# XP_005655336.1 – very long-chain specific acyl-CoA dehydrogenase, mitochondrial isoform X3 in Sus scrofa

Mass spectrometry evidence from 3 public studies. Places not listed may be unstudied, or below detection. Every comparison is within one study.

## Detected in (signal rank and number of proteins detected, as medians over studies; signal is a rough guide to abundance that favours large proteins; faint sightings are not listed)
- heart | rank 100 of 1300 (2 studies, 87 to 110)
- skeletal muscle (thigh) | rank 130 of 1700 (1 study)
- skeletal muscle (upper arm) | rank 130 of 1600 (1 study)
- skeletal muscle | rank 210 of 1800 (2 studies, 110 to 300)
- biceps femoris muscle | rank 220 of 910 (1 study)
- triceps brachii muscle | rank 240 of 950 (1 study)
- muscle satellite cells | rank 1300 of 2700 (1 study)

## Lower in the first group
- DMD exon 52 deletion vs wild type, younger than 1 week, in skeletal muscle of domestic pigs: 3x (n=4)
- DMD exon 52 deletion vs wild type, 4 months old, in skeletal muscle of domestic pigs: 2.4x (n=4)